## Vacuolar protein sorting-associated protein 29 (VPS29) in Sus scrofa

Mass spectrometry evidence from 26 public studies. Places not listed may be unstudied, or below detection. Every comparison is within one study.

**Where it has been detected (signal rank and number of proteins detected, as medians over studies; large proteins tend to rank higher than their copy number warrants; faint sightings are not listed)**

• oocytes — no. 280 of 1700 (1 study)
• jejunum — no. 570 of 3500 (1 study)
• kidney — no. 640 of 3300 (1 study)
• endometrium — no. 840 of 5100 (1 study)
• lung — no. 800 of 4600 (1 study)
• cerebral cortex — no. 800 of 4600 (1 study)
• pancreas — no. 990 of 6500 (2 studies, 850 to 1100)
• longissimus dorsi muscle — no. 880 of 5100 (1 study)
• liver — no. 930 of 5600 (1 study)
• cecum — no. 760 of 3500 (1 study)
• airway leukocytes — no. 680 of 2400 (1 study)
• ileum — no. 800 of 3300 (1 study)
• peripheral blood mononuclear cells — no. 760 of 2800 (1 study)
• distal colon — no. 810 of 3200 (1 study)
• pituitary gland — no. 1200 of 6400 (1 study)
• lung lower lobe — no. 860 of 3200 (1 study)
• lung upper lobe — no. 820 of 2900 (1 study)
• pancreatic ductal organoids — no. 1400 of 8300 (1 study)
• lung — no. 1000 of 4200 (2 studies, 760 to 1200)
• artery — no. 820 of 2100 (1 study)
• caudate nucleus — no. 1300 of 5100 (1 study)
• proximal colon — no. 1100 of 3500 (1 study)
• left atrium — no. 1500 of 5200 (1 study)
• right atrium — no. 1600 of 5200 (1 study)
• glomerulus — no. 860 of 1400 (1 study)
• right ventricle — no. 1700 of 5000 (1 study)
• left ventricle — no. 1700 of 5000 (1 study)
• duodenum — no. 1500 of 3500 (1 study)
• skeletal muscle — no. 1500 of 3000 (1 study)
• breast — no. 1300 of 2200 (1 study)
• stomach pylorus — no. 1700 of 3000 (1 study)
• IPEC-J2 cells — no. 1400 of 2000 (1 study)
• heart left ventricle — no. 1900 of 3500 (1 study)
• stomach fundus — no. 1600 of 2400 (1 study)
• anterior pituitary cells — no. 2700 of 6400 (1 study)
• granulosa cells — no. 2200 of 3700 (2 studies, 2100 to 2300)

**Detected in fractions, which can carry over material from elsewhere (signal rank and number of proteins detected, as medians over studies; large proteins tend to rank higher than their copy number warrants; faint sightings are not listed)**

• kidney, cytosol — no. 430 of 1600 (1 study)